## Protein abundance in a Saccharomyces cerevisiae whole-cell lysate (rows 1–453 of 2269)

Baker's yeast cells were broken open by glass-bead milling in buffers containing SDS or urea, and the extracted proteins were digested with trypsin and analysed by shotgun LC-MS/MS. The samples came from a comparison of common protein extraction and digestion workflows, pooled here to give one overall view of the yeast proteome. The reference database left out several glycolytic isoenzymes, so peptides shared between paralogous enzymes are credited to a single family member.

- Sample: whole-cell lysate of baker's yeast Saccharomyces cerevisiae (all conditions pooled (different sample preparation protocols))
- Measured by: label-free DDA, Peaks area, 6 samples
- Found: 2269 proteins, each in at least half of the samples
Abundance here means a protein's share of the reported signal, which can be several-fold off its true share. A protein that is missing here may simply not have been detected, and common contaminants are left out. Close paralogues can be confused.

Potassium-activated aldehyde dehydrogenase, mitochondrial (ALD4): 57000 ppm; Elongation factor 1-alpha (TEF1): 55000 ppm; Glyceraldehyde-3-phosphate dehydrogenase 3 (TDH3): 43000 ppm; Phosphoglycerate kinase (PGK1): 32000 ppm; Fructose-bisphosphate aldolase (FBA1): 22000 ppm; Enolase 2 (ENO2): 21000 ppm; 5-methyltetrahydropteroyltriglutamate--homocysteine methyltransferase (MET6): 18000 ppm; Pyruvate decarboxylase isozyme 1 (PDC1): 16000 ppm; Pyruvate kinase 1 (CDC19): 15000 ppm; Homocysteine/cysteine synthase (MET17): 15000 ppm; Heat shock protein 26 (HSP26): 13000 ppm; Ketol-acid reductoisomerase, mitochondrial (ILV5): 12000 ppm; Magnesium-activated aldehyde dehydrogenase, cytosolic (ALD6): 11000 ppm.
Fatty acid synthase subunit beta (FAS1): 11000 ppm; Actin (ACT1): 10000 ppm; Alcohol dehydrogenase 1 (ADH1): 9800 ppm; ATP synthase subunit beta, mitochondrial (ATP2): 9600 ppm; Elongation factor 2 (EFT1): 9300 ppm; Phosphoglycerate mutase 1 (GPM1): 9300 ppm; Non-selective voltage-gated ion channel 1 (POR1): 9100 ppm; ADP,ATP carrier protein 2 (PET9): 8400 ppm; Acetyl-coenzyme A synthetase 1 (ACS1): 7700 ppm; Triosephosphate isomerase (TPI1): 7400 ppm; Eukaryotic translation initiation factor 5A-1 (HYP2): 7200 ppm; ATP synthase subunit alpha, mitochondrial (ATP1): 7000 ppm; Fatty acid synthase subunit alpha (FAS2): 7000 ppm.
NADP-specific glutamate dehydrogenase 1 (GDH1): 6400 ppm; Flavohemoprotein (YHB1): 6100 ppm; Heat shock protein SSA1 (SSA1): 5300 ppm; Peptidyl-prolyl cis-trans isomerase (CPR1): 5100 ppm; 6-phosphogluconate dehydrogenase, decarboxylating 1 (GND1): 5000 ppm; Citrate synthase, mitochondrial (CIT1): 4800 ppm; Adenosylhomocysteinase (SAH1): 4800 ppm; Small ribosomal subunit protein uS2B (RPS0B): 4700 ppm; Small ribosomal subunit protein eS4B (RPS4B): 4700 ppm; Large ribosomal subunit protein uL30A (RPL7A): 4600 ppm; Large ribosomal subunit protein uL30B (RPL7B): 4600 ppm; Large ribosomal subunit protein uL3 (RPL3): 4600 ppm; Elongation factor 3A (YEF3): 4500 ppm.
Serine hydroxymethyltransferase, cytosolic (SHM2): 4500 ppm; Glucose-6-phosphate isomerase (PGI1): 4400 ppm; Inorganic pyrophosphatase (IPP1): 4000 ppm; Acetyl-CoA carboxylase (ACC1): 4000 ppm; Aconitate hydratase, mitochondrial (ACO1): 4000 ppm; Glycerol-3-phosphate dehydrogenase, mitochondrial (GUT2): 3700 ppm; Heat shock protein 104 (HSP104): 3700 ppm; Mitochondrial phosphate carrier protein (MIR1): 3600 ppm; Superoxide dismutase [Cu-Zn] (SOD1): 3500 ppm; Peroxiredoxin TSA1 (TSA1): 3500 ppm; Cytochrome b-c1 complex subunit 2, mitochondrial (QCR2): 3400 ppm; Heat shock protein 60, mitochondrial (HSP60): 3300 ppm; Import motor subunit, mitochondrial (SSC1): 3100 ppm.
Peroxiredoxin AHP1 (AHP1): 3100 ppm; Small ribosomal subunit protein uS13B (RPS18B): 3100 ppm; Small ribosomal subunit protein RACK1 (ASC1): 3100 ppm; Small ribosomal subunit protein uS4B (RPS9B): 3100 ppm; Small ribosomal subunit protein uS3 (RPS3): 3100 ppm; Multifunctional protein URA2 (URA2): 3100 ppm; Small ribosomal subunit protein uS5 (RPS2): 3000 ppm; Hexokinase-2 (HXK2): 2900 ppm; Large ribosomal subunit protein uL14B (RPL23B): 2900 ppm; Large ribosomal subunit protein uL15 (RPL28): 2900 ppm; Large ribosomal subunit protein uL2B (RPL2B): 2900 ppm; Transketolase 1 (TKL1): 2900 ppm; ATP-dependent RNA helicase eIF4A (TIF1): 2900 ppm.
Transaldolase (TAL1): 2800 ppm; 12 kDa heat shock protein (HSP12): 2800 ppm; Cytochrome b-c1 complex subunit 1, mitochondrial (COR1): 2700 ppm; Small ribosomal subunit protein uS7 (RPS5): 2600 ppm; Large ribosomal subunit protein uL16 (RPL10): 2600 ppm; Heat shock protein homolog SSE1 (SSE1): 2600 ppm; S-adenosylmethionine synthase 2 (SAM2): 2600 ppm; Formate dehydrogenase 1 (FDH1): 2500 ppm; Small ribosomal subunit protein eS17B (RPS17B): 2500 ppm; Small ribosomal subunit protein uS15 (RPS13): 2500 ppm; Argininosuccinate synthase (ARG1): 2500 ppm; Malate dehydrogenase, mitochondrial (MDH1): 2500 ppm; Cell division control protein 48 (CDC48): 2400 ppm.
Sterol 24-C-methyltransferase ERG6 (ERG6): 2400 ppm; Large ribosomal subunit protein eL27A (RPL27A): 2300 ppm; Thiosulfate:glutathione sulfurtransferase (RDL1): 2300 ppm; Large ribosomal subunit protein uL1A (RPL1A): 2300 ppm; Large ribosomal subunit protein uL10 (RPP0): 2300 ppm; Elongation factor 1-beta (EFB1): 2300 ppm; Ribonucleoside-diphosphate reductase small chain 2 (RNR4): 2300 ppm; FK506-binding protein 1 (FPR1): 2200 ppm; Small ribosomal subunit protein eS8B (RPS8B): 2200 ppm; Adenylate kinase (ADK1): 2000 ppm; Small ribosomal subunit protein eS24B (RPS24B): 2000 ppm; Small ribosomal subunit protein uS9B (RPS16B): 2000 ppm; Dihydroxy-acid dehydratase, mitochondrial (ILV3): 2000 ppm.
Acyl-CoA-binding protein (ACB1): 1900 ppm; V-type proton ATPase catalytic subunit A (VMA1): 1800 ppm; Small ribosomal subunit protein uS8A (RPS22A): 1800 ppm; Large ribosomal subunit protein eL20B (RPL20B): 1800 ppm; Small ribosomal subunit protein uS17B (RPS11B): 1800 ppm; Inositol-3-phosphate synthase (INO1): 1800 ppm; Sulfite reductase [NADPH] subunit beta (MET5): 1700 ppm; Histone H4 (HHF1): 1700 ppm; 2-isopropylmalate synthase (LEU4): 1700 ppm; Homoserine dehydrogenase (HOM6): 1700 ppm; Heat shock protein SSA2 (SSA2): 1700 ppm; Large ribosomal subunit protein uL11B (RPL12B): 1700 ppm; Acetolactate synthase catalytic subunit, mitochondrial (ILV2): 1700 ppm.
Protein ARG5,6, mitochondrial (ARG5,6): 1700 ppm; Ubiquitin-ribosomal protein eS31 fusion protein (RPS31): 1700 ppm; Bifunctional purine biosynthetic protein ADE5,7 (ADE57): 1600 ppm; Heat shock protein STI1 (STI1): 1600 ppm; Small ribosomal subunit protein eS7A (RPS7A): 1600 ppm; Large ribosomal subunit protein uL29B (RPL35B): 1600 ppm; Small ribosomal subunit protein eS27A (RPS27A): 1600 ppm; Saccharopine dehydrogenase [NADP(+), L-glutamate-forming] (LYS9): 1600 ppm; Isocitrate dehydrogenase [NADP] cytoplasmic (IDP2): 1600 ppm; Tryptophan synthase (TRP5): 1500 ppm; Large ribosomal subunit protein uL18 (RPL5): 1500 ppm; Peroxisomal hydratase-dehydrogenase-epimerase (FOX2): 1500 ppm; Hydroxymethylglutaryl-CoA synthase (ERG13): 1500 ppm.
Polyadenylate-binding protein, cytoplasmic and nuclear (PAB1): 1500 ppm; Acetyl-coenzyme A synthetase 2 (ACS2): 1500 ppm; Small ribosomal subunit protein eS12 (RPS12): 1500 ppm; 3-isopropylmalate dehydratase (LEU1): 1500 ppm; NADH-cytochrome b5 reductase 2 (MCR1): 1500 ppm; Adenosine kinase (ADO1): 1500 ppm; ATP-dependent 6-phosphofructokinase subunit alpha (PFK1): 1500 ppm; Acetyl-CoA hydrolase (ACH1): 1500 ppm; Small ribosomal subunit protein uS11B (RPS14B): 1500 ppm; Sphingolipid long chain base-responsive protein PIL1 (PIL1): 1500 ppm; ATP-dependent molecular chaperone HSC82 (HSC82): 1500 ppm; Histone H2A.2 (HTA2): 1400 ppm; Branched-chain-amino-acid aminotransferase, mitochondrial (BAT1): 1400 ppm.
Nascent polypeptide-associated complex subunit alpha (EGD2): 1400 ppm; Transcriptional modulator WTM1 (WTM1): 1400 ppm; Aspartate-semialdehyde dehydrogenase (HOM2): 1400 ppm; Dihydrolipoyl dehydrogenase, mitochondrial (LPD1): 1400 ppm; 2-oxoglutarate dehydrogenase, mitochondrial (KGD1): 1400 ppm; Glutamate--tRNA ligase, cytoplasmic (GUS1): 1400 ppm; Small ribosomal subunit protein eS6B (RPS6B): 1400 ppm; L-lactate dehydrogenase (cytochrome) (CYB2): 1400 ppm; Cytochrome c oxidase subunit 6, mitochondrial (COX6): 1400 ppm; Ribonucleoside-diphosphate reductase small chain 1 (RNR2): 1400 ppm; Carbamoyl phosphate synthase arginine-specific large chain (CPA2): 1300 ppm; Protein disulfide-isomerase (PDI1): 1300 ppm; V-type proton ATPase subunit B (VMA2): 1300 ppm.
C-1-tetrahydrofolate synthase, cytoplasmic (ADE3): 1300 ppm; Large ribosomal subunit protein eL19 (RPL19B): 1300 ppm; Small ribosomal subunit protein uS11A (RPS14A): 1300 ppm, detected in 5 of 6; Sphingolipid long chain base-responsive protein LSP1 (LSP1): 1300 ppm; Cystathionine gamma-lyase (CYS3): 1300 ppm; Large ribosomal subunit protein uL5B (RPL11B): 1300 ppm; Glucose-6-phosphate 1-dehydrogenase (ZWF1): 1300 ppm; Succinate dehydrogenase [ubiquinone] flavoprotein subunit, mitochondrial (SDH1): 1300 ppm; Histidine biosynthesis trifunctional protein (HIS4): 1300 ppm; Histone H2B.2 (HTB2): 1300 ppm; Cytochrome c oxidase subunit 4, mitochondrial (COX4): 1300 ppm; Bifunctional purine biosynthesis protein ADE17 (ADE17): 1200 ppm; Superoxide dismutase [Mn], mitochondrial (SOD2): 1200 ppm.
Adenylosuccinate lyase (ADE13): 1200 ppm; Ubiquitin-activating enzyme E1 1 (UBA1): 1200 ppm; Lysine--tRNA ligase, cytoplasmic (KRS1): 1200 ppm; Large ribosomal subunit protein eL38 (RPL38): 1200 ppm; Cystathionine beta-synthase (CYS4): 1200 ppm; Elongation factor 1-gamma 2 (TEF4): 1200 ppm; Phosphoglucomutase 2 (PGM2): 1200 ppm; Rotenone-insensitive NADH-ubiquinone oxidoreductase, mitochondrial (NDI1): 1200 ppm; ATP synthase subunit gamma, mitochondrial (ATP3): 1100 ppm; Sulfate adenylyltransferase (MET3): 1100 ppm; D-arabinose dehydrogenase [NAD(P)+] heavy chain (ARA1): 1100 ppm; Fumarate hydratase, mitochondrial (FUM1): 1100 ppm; Succinate--CoA ligase [ADP-forming] subunit alpha, mitochondrial (LSC1): 1100 ppm.
Obg-like ATPase 1 (OLA1): 1100 ppm; Phospho-2-dehydro-3-deoxyheptonate aldolase, tyrosine-inhibited (ARO4): 1100 ppm; Protoplast secreted protein 2 (PST2): 1100 ppm; Pyruvate dehydrogenase E1 component subunit alpha, mitochondrial (PDA1): 1100 ppm; Aspartate--tRNA ligase, cytoplasmic (DPS1): 1100 ppm; Glycine--tRNA ligase 1, mitochondrial (GRS1): 1100 ppm; Isocitrate dehydrogenase [NAD] subunit 1, mitochondrial (IDH1): 1100 ppm; Heat shock protein 78, mitochondrial (HSP78): 1100 ppm; Cytochrome c isoform 1 (CYC1): 1000 ppm; Endoplasmic reticulum chaperone BiP (KAR2): 1000 ppm; Isoleucine--tRNA ligase, cytoplasmic (ILS1): 1000 ppm; Aspartate aminotransferase, cytoplasmic (AAT2): 990 ppm; Large ribosomal subunit protein uL23 (RPL25): 990 ppm.
Succinate dehydrogenase [ubiquinone] iron-sulfur subunit, mitochondrial (SDH2): 980 ppm; Translationally-controlled tumor protein homolog (TMA19): 980 ppm; Mannose-1-phosphate guanyltransferase (PSA1): 980 ppm; Cytochrome b-c1 complex subunit 7, mitochondrial (QCR7): 970 ppm; Large ribosomal subunit protein eL32 (RPL32): 970 ppm; Small ribosomal subunit protein eS10A (RPS10A): 960 ppm; Phosphoribosylformylglycinamidine synthase (ADE6): 960 ppm; Squalene epoxidase ERG1 (ERG1): 960 ppm; Ornithine aminotransferase (CAR2): 950 ppm; Small glutamine-rich tetratricopeptide repeat-containing protein 2 (SGT2): 940 ppm; ATP-dependent 6-phosphofructokinase subunit beta (PFK2): 940 ppm; Saccharopepsin (PEP4): 940 ppm; Homoisocitrate dehydrogenase, mitochondrial (LYS12): 940 ppm.
Small ribosomal subunit protein uS10 (RPS20): 930 ppm; Small ribosomal subunit protein uS19 (RPS15): 930 ppm; Farnesyl pyrophosphate synthase (ERG20): 910 ppm; Ribosome-associated complex subunit SSZ1 (SSZ1): 900 ppm; Small ribosomal subunit protein eS19A (RPS19A): 900 ppm; Long-chain-fatty-acid--CoA ligase 1 (FAA1): 870 ppm; Saccharopine dehydrogenase [NAD(+), L-lysine-forming] (LYS1): 870 ppm; Nucleoside diphosphate kinase (YNK1): 870 ppm; Threonine--tRNA ligase, cytoplasmic (THS1): 860 ppm; Acyl-coenzyme A oxidase (POX1): 840 ppm; ATP synthase subunit 5, mitochondrial (ATP5): 840 ppm; Acetolactate synthase small subunit, mitochondrial (ILV6): 830 ppm; GTP-binding nuclear protein GSP1/CNR1 (GSP1): 820 ppm.
Clathrin heavy chain (CHC1): 820 ppm; Protein SIS1 (SIS1): 810 ppm; Large ribosomal subunit protein P2B (RPP2B): 810 ppm; Spermidine synthase SPE3 (SPE3): 800 ppm; Serine--tRNA ligase, cytoplasmic (SES1): 790 ppm; Acetyl-CoA acetyltransferase (ERG10): 790 ppm; Probable 2-methylcitrate dehydratase (PDH1): 790 ppm; Homocitrate dehydratase, mitochondrial (ACO2): 780 ppm; Dolichol-phosphate mannosyltransferase (DPM1): 780 ppm; Pentafunctional AROM polypeptide (ARO1): 770 ppm; ARS-binding factor 2, mitochondrial (ABF2): 760 ppm; rRNA 2'-O-methyltransferase fibrillarin (NOP1): 760 ppm; Alanine--tRNA ligase, mitochondrial (ALA1): 760 ppm.
Tubulin beta chain (TUB2): 760 ppm; Elongation factor 1-gamma 1 (CAM1): 750 ppm; NADPH-dependent alpha-keto amide reductase (YDL124W): 750 ppm; Malate dehydrogenase, peroxisomal (MDH3): 750 ppm; Pyruvate dehydrogenase E1 component subunit beta, mitochondrial (PDB1): 740 ppm; Adenylosuccinate synthetase (ADE12): 730 ppm; Large ribosomal subunit protein eL30 (RPL30): 730 ppm; Cofilin (COF1): 730 ppm; NADPH dehydrogenase 2 (OYE2): 730 ppm; Small ribosomal subunit protein eS26B (RPS26B): 720 ppm; Putative proline--tRNA ligase YHR020W (YHR020W): 720 ppm; ATP-dependent RNA helicase SUB2 (SUB2): 720 ppm; Arginine--tRNA ligase, cytoplasmic (YDR341C): 710 ppm.
Aromatic/aminoadipate aminotransferase 1 (ARO8): 710 ppm; Isocitrate dehydrogenase [NAD] subunit 2, mitochondrial (IDH2): 710 ppm; Large ribosomal subunit protein P2A (RPP2A): 710 ppm; Cytochrome c oxidase subunit 2 (COX2): 710 ppm; Nucleolar protein 56 (NOP56): 700 ppm; Threonine synthase (THR4): 690 ppm; Sulfite reductase [NADPH] flavoprotein component (MET10): 690 ppm; Ornithine carbamoyltransferase (ARG3): 680 ppm; Glycerol 2-dehydrogenase (NADP(+)) (GCY1): 670 ppm; Glucan 1,3-beta-glucosidase (BGL2): 660 ppm; Large ribosomal subunit protein eL39 (RPL39): 660 ppm; Small COPII coat GTPase SAR1 (SAR1): 650 ppm; Dihydrolipoyllysine-residue acetyltransferase component of pyruvate dehydrogenase complex, mitochondrial (LAT1): 650 ppm.
Large ribosomal subunit protein eL15B (RPL15B): 650 ppm; Peptidyl-prolyl cis-trans isomerase CPR6 (CPR6): 640 ppm; ATP synthase subunit d, mitochondrial (ATP7): 640 ppm; Alpha,alpha-trehalose-phosphate synthase [UDP-forming] 56 kDa subunit (TPS1): 640 ppm; Large ribosomal subunit protein uL13B (RPL16B): 640 ppm; Uncharacterized protein YNL208W (YNL208W): 640 ppm; Cytochrome c oxidase subunit 13, mitochondrial (COX13): 640 ppm; Valine--tRNA ligase, mitochondrial (VAS1): 630 ppm; Asparagine--tRNA ligase, cytoplasmic (DED81): 630 ppm; Reticulon-like protein 1 (RTN1): 620 ppm; Co-chaperone protein SBA1 (SBA1): 620 ppm; Protein GVP36 (GVP36): 620 ppm; Succinate--CoA ligase [ADP-forming] subunit beta, mitochondrial (LSC2): 610 ppm.
Mitochondrial outer membrane protein OM45 (OM45): 610 ppm; 26S proteasome regulatory subunit RPN1 (RPN1): 610 ppm; Nuclear transport factor 2 (NTF2): 610 ppm; Cytochrome c1, heme protein, mitochondrial (CYT1): 610 ppm; Large ribosomal subunit protein eL18A (RPL18A): 610 ppm; Protein transport protein SEC23 (SEC23): 610 ppm; ATP-dependent molecular chaperone HSP82 (HSP82): 600 ppm; Elongation factor Tu, mitochondrial (TUF1): 600 ppm; Argininosuccinate lyase (ARG4): 600 ppm; Heat shock protein SSA4 (SSA4): 600 ppm; Single-stranded nucleic acid-binding protein (SBP1): 600 ppm; Small ribosomal subunit protein eS25A (RPS25A): 600 ppm; Phosphoribosylaminoimidazole-succinocarboxamide synthase (ADE1): 600 ppm.
Suppressor protein STM1 (STM1): 600 ppm; Homoaconitase, mitochondrial (LYS4): 590 ppm; Small ribosomal subunit protein eS1A (RPS1A): 590 ppm; Small ribosomal subunit protein eS7B (RPS7B): 590 ppm; Serine/threonine-protein phosphatase PP1-2 (GLC7): 590 ppm; Succinate/fumarate mitochondrial transporter (SFC1): 590 ppm; Leucine--tRNA ligase, cytoplasmic (CDC60): 580 ppm; NADP-dependent alcohol dehydrogenase 6 (ADH6): 580 ppm; Large ribosomal subunit protein eL31A (RPL31A): 580 ppm; Cytochrome c oxidase subunit 12, mitochondrial (COX12): 570 ppm; High-affinity hexose transporter HXT7 (HXT7): 560 ppm; Threonine dehydratase, mitochondrial (ILV1): 550 ppm; Nicotinamidase (PNC1): 540 ppm.
Isocitrate dehydrogenase [NADP], mitochondrial (IDP1): 540 ppm; tRNA-aminoacylation cofactor ARC1 (ARC1): 540 ppm; ATP synthase subunit 4, mitochondrial (ATP4): 530 ppm; Arginine biosynthesis bifunctional protein ArgJ, mitochondrial (ARG7): 520 ppm; GMP synthase [glutamine-hydrolyzing] (GUA1): 520 ppm; Thioredoxin reductase 1 (TRR1): 520 ppm; Alcohol dehydrogenase 3, mitochondrial (ADH3): 520 ppm; Cerevisin (PRB1): 520 ppm; Glycogen phosphorylase (GPH1): 510 ppm; Asparagine synthetase [glutamine-hydrolyzing] 2 (ASN2): 510 ppm; Uncharacterized protein YMR315W (YMR315W): 510 ppm; 10 kDa heat shock protein, mitochondrial (HSP10): 500 ppm; Long-chain-fatty-acid--CoA ligase 4 (FAA4): 500 ppm.
Mitochondrial protein import protein MAS5 (YDJ1): 500 ppm; Large ribosomal subunit protein eL6A (RPL6A): 500 ppm; Aminopeptidase 2, mitochondrial (APE2): 500 ppm; Acetylornithine aminotransferase, mitochondrial (ARG8): 500 ppm; Ribosome-associated molecular chaperone SSB2 (SSB2): 500 ppm; Importin subunit beta-4 (KAP123): 490 ppm; Carnitine O-acetyltransferase, mitochondrial (CAT2): 490 ppm; Vacuolar protein sorting-associated protein 1 (VPS1): 490 ppm; Protein SCP160 (SCP160): 480 ppm; Phosphoserine aminotransferase (SER1): 480 ppm; Small ribosomal subunit protein eS21B (RPS21B): 480 ppm; Protein ZEO1 (ZEO1): 480 ppm; Polyamine N-acetyltransferase 1 (PAA1): 470 ppm.
Peroxisomal catalase A (CTA1): 470 ppm; ATP phosphoribosyltransferase (HIS1): 470 ppm; Large ribosomal subunit protein eL13B (RPL13B): 460 ppm; Phospho-2-dehydro-3-deoxyheptonate aldolase, phenylalanine-inhibited (ARO3): 460 ppm; Long-chain-fatty-acid--CoA ligase 2 (FAA2): 460 ppm; Flavoprotein-like protein YCP4 (YCP4): 450 ppm; Cys-Gly metallodipeptidase DUG1 (DUG1): 450 ppm; Large ribosomal subunit protein uL22A (RPL17A): 450 ppm; Large ribosomal subunit protein P1A (RPP1A): 450 ppm; Large ribosomal subunit protein eL31B (RPL31B): 440 ppm, detected in 5 of 6; Diphosphomevalonate decarboxylase (MVD1): 440 ppm; Cytochrome b-c1 complex subunit 6, mitochondrial (QCR6): 440 ppm; Cytochrome c oxidase subunit 5A, mitochondrial (COX5A): 440 ppm.
Invertase 2 (SUC2): 440 ppm; Zinc finger protein GIS2 (GIS2): 440 ppm; Phosphoribosylaminoimidazole carboxylase (ADE2): 440 ppm; Cell wall protein ECM33 (ECM33): 440 ppm; RNA annealing protein YRA1 (YRA1): 440 ppm; Aspartokinase (HOM3): 440 ppm; Phenylalanine--tRNA ligase alpha subunit (FRS2): 430 ppm; Alanine--glyoxylate aminotransferase 1 (AGX1): 430 ppm; 26S proteasome regulatory subunit RPN2 (RPN2): 430 ppm; Thioredoxin-1 (TRX1): 430 ppm; Uncharacterized protein MRP8 (MRP8): 430 ppm; Multiprotein-bridging factor 1 (MBF1): 430 ppm; Zuotin (ZUO1): 420 ppm.
Glutaredoxin-1 (GRX1): 420 ppm; Peptidyl-prolyl cis-trans isomerase C, mitochondrial (CPR3): 420 ppm; Eukaryotic peptide chain release factor GTP-binding subunit (SUP35): 420 ppm; Cytochrome b-c1 complex subunit Rieske, mitochondrial (RIP1): 420 ppm; Protease B inhibitor 2 (PBI2): 420 ppm; Large ribosomal subunit protein eL6B (RPL6B): 410 ppm; Probable kynurenine--oxoglutarate transaminase BNA3 (BNA3): 410 ppm; Phenylalanine--tRNA ligase beta subunit (FRS1): 410 ppm; Lanosterol 14-alpha demethylase CYP51 (ERG11): 410 ppm; Protein transport protein SEC24 (SEC24): 400 ppm; L-2-aminoadipate reductase (LYS2): 400 ppm; Clustered mitochondria protein 1 (CLU1): 400 ppm; Nucleolar protein 58 (NOP58): 400 ppm.
S-adenosylmethionine synthase 1 (SAM1): 400 ppm; Serine hydroxymethyltransferase, mitochondrial (SHM1): 400 ppm; NADP-dependent 3-hydroxy acid dehydrogenase (YMR226C): 400 ppm; UTP--glucose-1-phosphate uridylyltransferase (UGP1): 390 ppm; Adenylyl-sulfate kinase (MET14): 390 ppm; Peroxiredoxin PRX1, mitochondrial (PRX1): 390 ppm; 26S proteasome subunit RPT4 (RPT4): 390 ppm; Enoyl-[acyl-carrier-protein] reductase, mitochondrial (ETR1): 390 ppm; Eukaryotic translation initiation factor 3 subunit A (RPG1): 390 ppm; Thioredoxin-2 (TRX2): 390 ppm, detected in 5 of 6; Small ribosomal subunit protein uS12A (RPS23A): 390 ppm; Dihydrolipoyllysine-residue succinyltransferase component of 2-oxoglutarate dehydrogenase complex, mitochondrial (KGD2): 380 ppm; Glutamine--fructose-6-phosphate aminotransferase [isomerizing] (GFA1): 380 ppm.
Eukaryotic translation initiation factor 2 subunit gamma (GCD11): 380 ppm; Hypoxanthine-guanine phosphoribosyltransferase (HPT1): 380 ppm; Isocitrate lyase (ICL1): 380 ppm; Adenosine 5'-monophosphoramidase HNT1 (HNT1): 380 ppm; Small ribosomal subunit protein uS14B (RPS29B): 380 ppm; Peroxisomal membrane protein PMP27 (PEX11): 370 ppm; Mitochondrial import receptor subunit TOM40 (TOM40): 370 ppm; Nuclear segregation protein BFR1 (BFR1): 370 ppm; V-type proton ATPase subunit H (VMA13): 370 ppm; Nuclear localization sequence-binding protein (NSR1): 370 ppm; Cytochrome b-c1 complex subunit 8, mitochondrial (QCR8): 370 ppm; Tubulin alpha-1 chain (TUB1): 370 ppm; SRP-independent targeting protein 3 (PHO88): 360 ppm.
Glutamine synthetase (GLN1): 360 ppm; Tyrosine--tRNA ligase, cytoplasmic (TYS1): 360 ppm; ATP-dependent RNA helicase DED1 (DED1): 360 ppm; Glutamine--tRNA ligase (GLN4): 360 ppm; Cysteine proteinase 1, mitochondrial (LAP3): 360 ppm; Phosphomannomutase (SEC53): 360 ppm; Ribosome-associated molecular chaperone SSB1 (SSB1): 360 ppm; Glycine cleavage system H protein, mitochondrial (GCV3): 360 ppm; D-lactate dehydrogenase [cytochrome] 1, mitochondrial (DLD1): 360 ppm; Heat shock protein 42 (HSP42): 360 ppm; Rab GDP-dissociation inhibitor (GDI1): 360 ppm; Proteasome subunit alpha type-4 (PRE6): 350 ppm; Aminopeptidase Y (APE3): 350 ppm.
Single-stranded DNA-binding protein RIM1, mitochondrial (RIM1): 350 ppm; Protein APA1 (APA1): 350 ppm; D-3-phosphoglycerate dehydrogenase 1 (SER3): 350 ppm; Trehalose-phosphatase (TPS2): 350 ppm; Fimbrin (SAC6): 340 ppm; Calmodulin (CMD1): 340 ppm; 13 kDa ribonucleoprotein-associated protein (SNU13): 340 ppm; Meiotic sister chromatid recombination protein 1 (MSC1): 340 ppm; Coatomer subunit alpha (COP1): 330 ppm; SEC14 cytosolic factor (SEC14): 330 ppm; H/ACA ribonucleoprotein complex subunit CBF5 (CBF5): 330 ppm; Delta-1-pyrroline-5-carboxylate dehydrogenase, mitochondrial (PUT2): 330 ppm; Glutaredoxin-2 (GRX2): 330 ppm.
Glycerol-3-phosphate dehydrogenase [NAD(+)] 1 (GPD1): 330 ppm; 6-phosphogluconolactonase 3 (SOL3): 330 ppm; Coatomer subunit beta' (SEC27): 330 ppm; SED5-binding protein 2 (SFB2): 330 ppm, detected in 5 of 6; Heat shock protein homolog SSE2 (SSE2): 320 ppm; Histone H3 (HHT1): 320 ppm; ATP synthase subunit g, mitochondrial (ATP20): 320 ppm; NADPH-dependent 1-acyldihydroxyacetone phosphate reductase (AYR1): 320 ppm; D-2-hydroxyglutarate--pyruvate transhydrogenase DLD3 (DLD3): 320 ppm; Ran-specific GTPase-activating protein 1 (YRB1): 320 ppm; Glutamate synthase [NADH] (GLT1): 320 ppm; Imidazole glycerol phosphate synthase hisHF (HIS7): 320 ppm; cAMP-dependent protein kinase regulatory subunit (BCY1): 310 ppm.
Hsp90 co-chaperone AHA1 (AHA1): 310 ppm; 26S proteasome regulatory subunit 8 homolog (RPT6): 310 ppm; NAD-specific glutamate dehydrogenase (GDH2): 310 ppm; Translation initiation factor RLI1 (RLI1): 310 ppm; Small ribosomal subunit protein eS30A (RPS30A): 310 ppm; Small ribosomal subunit protein eS21A (RPS21A): 300 ppm; 1,3-beta-glucanosyltransferase GAS1 (GAS1): 300 ppm; Malate synthase 1 (MLS1): 300 ppm; Eukaryotic translation initiation factor 3 subunit B (PRT1): 300 ppm; Eukaryotic translation initiation factor 3 subunit C (NIP1): 300 ppm; F(1)-ATPase inhibitor IF(1), mitochondrial (INH1): 300 ppm; V-type proton ATPase subunit E (VMA4): 300 ppm; Actin-binding protein (ABP1): 300 ppm.
26S proteasome regulatory subunit 6A (RPT5): 300 ppm; Bifunctional purine biosynthesis protein ADE16 (ADE16): 300 ppm; Carboxypeptidase Y inhibitor (TFS1): 300 ppm; Eukaryotic translation initiation factor 4E (CDC33): 290 ppm; Small ribosomal subunit protein eS1B (RPS1B): 290 ppm; Inosine-5'-monophosphate dehydrogenase 3 (IMD3): 290 ppm; ATP synthase subunit H, mitochondrial (ATP14): 290 ppm; (R,R)-butanediol dehydrogenase (BDH1): 290 ppm; External NADH-ubiquinone oxidoreductase 1, mitochondrial (NDE1): 290 ppm; T-complex protein 1 subunit eta (CCT7): 290 ppm; NADPH--cytochrome P450 reductase (NCP1): 290 ppm; Squalene synthase ERG9 (ERG9): 290 ppm; Protein MMF1, mitochondrial (MMF1): 290 ppm.
T-complex protein 1 subunit gamma (CCT3): 280 ppm; Chorismate synthase ARO2 (ARO2): 280 ppm; Plasma membrane ATPase 1 (PMA1): 280 ppm; Amidophosphoribosyltransferase (ADE4): 280 ppm; Alpha-glucosidase MAL32 (MAL32): 280 ppm; Eukaryotic peptide chain release factor subunit 1 (SUP45): 280 ppm; 26S proteasome regulatory subunit RPN8 (RPN8): 280 ppm; Alpha-glucosidase MAL12 (MAL12): 280 ppm; GTP-binding protein YPT1 (YPT1): 280 ppm; Eukaryotic translation initiation factor 4B (TIF3): 270 ppm; Homocitrate synthase, mitochondrial (LYS21): 270 ppm.

Glycolytic and fermentative enzymes (TDH3, PGK1, FBA1, ENO2, CDC19, PDC1), elongation factor 1-alpha and methionine biosynthesis enzymes (MET6, MET17) rank near the top, as expected for yeast. The mitochondrial aldehyde dehydrogenase ALD4 tops the list, and acetyl-CoA synthetase ACS1 and the small heat shock protein HSP26 are also highly ranked; these are typically induced as glucose runs low, hinting that the culture was partly respiring when harvested. Because some glycolytic paralogues were excluded from the search, forms such as TDH3 and ENO2 likely also carry signal from their close relatives. The six replicates are technical repeats of the same yeast material, not independent cultures.